## long-chain-fatty-acid--CoA ligase (ACSL4), Felis catus

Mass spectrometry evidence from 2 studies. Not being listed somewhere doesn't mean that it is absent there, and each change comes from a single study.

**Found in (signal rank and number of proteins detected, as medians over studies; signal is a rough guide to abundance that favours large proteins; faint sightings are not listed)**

• renal cortex; no. 440 of 2600 (1 study)
• oocytes; no. 800 of 3200 (1 study)
• renal medulla; no. 1100 of 2400 (1 study)